# Homeobox protein TGIF1 (TGIF1), Homo sapiens [Q15583]

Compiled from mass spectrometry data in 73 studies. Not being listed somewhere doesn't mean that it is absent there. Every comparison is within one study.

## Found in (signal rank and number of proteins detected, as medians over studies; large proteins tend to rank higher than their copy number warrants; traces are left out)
• iPSC-derived cardiomyocytes: #3300 of 8600 (2 studies, 2400 to 4200)
• HT-29 cells: #3400 of 8300 (2 studies, 1400 to 5500)
• trophectoderm-like cells: #3800 of 8600 (1 study)
• DLD-1 cells: #4300 of 9300 (2 studies, 2400 to 6200)
• induced pluripotent stem cells: #3900 of 7900 (10 studies, middle half 3700 to 4200)
• embryoid bodies: #4400 of 9500 (1 study)
• OV231 cells: #4100 of 7200 (1 study)
• OV81.2 cells: #4200 of 7200 (1 study)
• A549 cells (Homo sapiens with Simian adenovirus Y25 with Severe acute respiratory syndrome coronavirus 2): #3900 of 6400 (1 study)
• HFFF-TERT fibroblasts (Homo sapiens with human cytomegalovirus): #3800 of 5800 (1 study)
• PSN1 cells: #4800 of 8900 (1 study)
• pluripotent stem cells: #3900 of 5600 (1 study)
• A2780 cells: #4400 of 7300 (1 study)
• SW480 cells: #4800 of 8500 (3 studies, 2800 to 5800)
• iPSC-derived midbrain progenitor cells: #4200 of 6700 (1 study)
• A431 cells: #4700 of 7900 (1 study)
• PEO1 cells: #4200 of 6300 (1 study)
• cervical squamous cell carcinoma cells: #4300 of 6300 (1 study)
• HCT116 cells: #4900 of 8300 (5 studies, 3500 to 7200)
• A549-ACE2 cells: #4300 of 6300 (1 study)
• OVCAR-3 cells: #5100 of 8700 (2 studies, 3900 to 6300)
• HEK293T cells: #5500 of 9800 (2 studies, 5300 to 5600)
• MD55A3 cells: #4900 of 7700 (1 study)
• A549 cells: #5000 of 7900 (9 studies, middle half 3900 to 5100)
• embryonic stem cells: #5500 of 9000 (1 study)
• foreskin fibroblasts: #5500 of 8800 (1 study)
• HEK293 cells: #5800 of 8700 (1 study)
• PANC-1 cells: #5900 of 8600 (1 study)
• HT-1080 cells: #6100 of 8900 (1 study)
• SNU-C5 cells (Homo sapiens with Escherichia coli): #6300 of 9100 (1 study)
• MDA-MB-468 cells: #7300 of 11000 (1 study)
• 1321N1 cells: #7400 of 11000 (1 study)

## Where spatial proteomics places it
• nucleus: NCI-H1568 cells, NCI-H1975 cells, NCI-H2009 cells, NCI-H727 cells

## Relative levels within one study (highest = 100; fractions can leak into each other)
• SUM149PT cells 100, HCC1143 cells 68, BT-20 cells 62, CAL-51 cells 42, down to T47D cells 23
• HCC1599 cells 100, MDA-MB-468 cells 76, HCC1937 cells 72, SUM185PE cells 48, down to HCC2157 cells 34
• embryonic stem cells 100, embryoid bodies 65, foreskin fibroblasts 57
• MHH-CALL-2 cells 100, MOLT-14 cells 99, RPMI-8402 cells 80, COG-LL-319h cells 72, down to P12-ICHIKAWA cells 20

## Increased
• human A549-ACE2 cells; DZNep vs vehicle, mock-infected: quantified only in mock DZNep (n=4)
• human HFFF-TERT fibroblasts; MG132 (from 2 h after infection) vs no MG132, in vaccinia virus infection at 12 h: 3.4-fold (n=3)
• human hTERT-RPE-1 cells synchronised with palbociclib; 15 h (M/early G1) vs 0 h after release from palbociclib arrest: 1.7-fold (n=2)
• human IMR90 lung fibroblasts; 8 uM Bortezomib (4 h) vs untreated, proliferative cells: 1.7-fold (n=4)
• human IMR90 lung fibroblasts; 8 uM Bortezomib (4 h) vs untreated, senescent cells: 1.6-fold (n=4)
• human induced pluripotent stem cells 201B7 vs human dermal fibroblasts HDF1388 in culture; iPSC 201B7 vs parental dermal fibroblasts: quantified only in iPSC (n=3)
• early-stage non-small cell lung cancer tumours; large cell neuroendocrine carcinoma vs adenocarcinoma: 1.4-fold (n=10)
• human PaTu-8902 pancreatic cancer cells; 5 uM brequinar (7 days) vs DMSO: 1.7-fold (n=3)
• human PC3 cells; compound T (48 h) vs DMSO: 2.2-fold (n=3)
• human induced pluripotent stem cell-derived retinal pigment epithelium monolayers; 12 h after enzymatic dissociation vs undissociated monolayer: 1.4-fold (n=3)
• human induced pluripotent stem cell-derived retinal pigment epithelium monolayers; 48 h after enzymatic dissociation vs undissociated monolayer: 1.4-fold (n=3)
• human SKBR3 cells; 10-fold excess cysteine vs complete medium (24 h): 2.1-fold (n=3)

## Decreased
• human A375 melanoma cells; vemurafenib (24 h) vs untreated: 1.5-fold (n=3)
• human A549 lung adenocarcinoma cells; bleomycin (60 ug/mL, 72 h) vs DMSO control: 1.8-fold (n=5)
• human A549 lung epithelial cells; A. baumannii outer membrane vesicles (100 μg/ml, 3 h) vs PBS: 2.4-fold (n=5)
• human Calu-3 cells; SARS-CoV-2 infection (24 h) vs mock: 1.7-fold (n=3)
• 10-week cortical organoids differentiated from human induced pluripotent stem cells vs human induced pluripotent stem cells (UCLiOO017-A-1 line); cortical organoids (IDMA medium) vs undifferentiated iPSCs: quantified only in iPSC (n=3)
• embryoid bodies differentiated from human H9 embryonic stem cells vs human H9 embryonic stem cells; embryoid body differentiation vs undifferentiated stem cells: 1.4-fold (n=3)
• embryoid bodies differentiated from human HS980 embryonic stem cells vs human HS980 embryonic stem cells; embryoid body differentiation vs undifferentiated stem cells: 1.5-fold (n=3)
• human HEK293 cells; BI03058451 (1 µM, 24 h) vs DMSO: 1.5-fold (n=3)
• human HEK293 cells; cycloheximide (100 µg/ml, 24 h) vs DMSO: 1.4-fold (n=3)
• human HEK293 cells; CC-885 (1 µM, 24 h) vs DMSO: 1.4-fold (n=3)
• human hiPSC-derived Ngn2-induced neurons vs human hiPSCs; Ngn2-induced neurons (18 days) vs hiPSCs: 25-fold (n=2)
• human iPSC-derived cells carrying doxycycline-inducible NGN2, cultured feeder-free; day 14 of neuronal induction vs undifferentiated iPSCs: 11-fold (n=3)
• human iPSC-derived cardiomyocytes; day 60 vs day 5 of maturation, cTnC D65A mutant: quantified only in D65A day 5 (n=3)
• human iPSC-derived endothelial cells vs human induced pluripotent stem cells; iPSC-derived endothelial cells (day 21) vs undifferentiated iPSCs: 7.8-fold (n=3)
• human induced pluripotent stem cells differentiated into keratinocytes in culture; day 17 of differentiation vs day 0: 4.4-fold (n=5)
• human induced pluripotent stem cells differentiated into keratinocytes in culture; passage 0 vs day 17 of differentiation: quantified only in Day 17 (n=5)
• human KOLF2.1J iPSCs differentiated into neurons in culture; day 3 of neuronal differentiation vs undifferentiated iPSCs: 5-fold (n=5)
• human KOLF2.1J iPSCs differentiated into neurons in culture; day 14 of neuronal differentiation vs undifferentiated iPSCs: quantified only in day 0 (n=5)
• human Ff-I01 iPSCs differentiated into hepatocyte-like cells in 2D culture; day 9 of differentiation vs day 0 iPSCs: 1.8-fold (n=3)
• human Ff-I01 iPSCs differentiated into hepatocyte-like cells in 2D culture; day 11 of differentiation vs day 0 iPSCs: 2.3-fold (n=3)
• human Ff-I01 iPSCs differentiated into hepatocyte-like cells in 2D culture; day 13 of differentiation vs day 0 iPSCs: 4.4-fold (n=3)
• human Ff-I01 iPSCs differentiated into hepatocyte-like cells in 2D culture; day 17 of differentiation vs day 0 iPSCs: 5.1-fold (n=2)
• human Ff-I01 iPSCs differentiated into hepatocyte-like cells in 2D culture; day 21 of differentiation vs day 0 iPSCs: 5.3-fold (n=3)
• human JMSU1 bladder cancer cells; erdafitinib-resistant vs parental: 1.7-fold (n=3)
• human MCF7 breast cancer cells; long-term estrogen-deprived (LTED) vs parental, both serum-starved and unstimulated: 2-fold (n=3)
• human PANC-1 pancreatic cancer cells; PRLX-93936 (500 nM, 10 h) vs DMSO: 1.8-fold (n=3)
• human naive pluripotent stem cells differentiated in 2D culture toward trophectoderm; 2% DMSO vs N2B27 medium without DMSO: 1.9-fold

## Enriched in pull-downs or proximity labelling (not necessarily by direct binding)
• neutravidin pull-downs of biotinylated proteins from human NB4 cells expressing BirA ligase; C/EBPα p42-BirA vs BirA alone: quantified only in p42-BirA (n=8)

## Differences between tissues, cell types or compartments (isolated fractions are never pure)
• Homo sapiens; foreskin fibroblasts vs HS980 embryonic stem cells: 1.8-fold lower (n=3)

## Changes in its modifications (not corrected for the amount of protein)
• S140 phosphorylation (Q15583): human PANC-1 pancreatic carcinoma cells; vvDD-IL2 vaccinia virus infection vs mock: 1.4-fold lower (n=4)
• S247 phosphorylation (Q15583): human BT-474 cells; 10% serum (10 min) vs untreated: 2-fold higher (n=4)
• S286 phosphorylation (Q15583): human cardiac myocytes (HCM) in culture; 10% serum (10 min) vs untreated: 4.3-fold lower (n=4)
• S291 phosphorylation (Q15583): human cardiac myocytes (HCM) in culture; 10% serum (10 min) vs untreated: 1.9-fold higher (n=4)
• S95 phosphorylation (Q15583): human A549 cells; HBSS starvation (1 h) vs fed DMEM: 1.6-fold lower (n=6)
• S95 phosphorylation (Q15583): human pluripotent stem cells differentiating into cerebral organoids; 4 days vs 0 min of differentiation: 1.4-fold lower (n=4)
• S95 phosphorylation (Q15583): human pluripotent stem cells differentiating into cerebral organoids; 8 days vs 0 min of differentiation: 1.6-fold lower (n=4)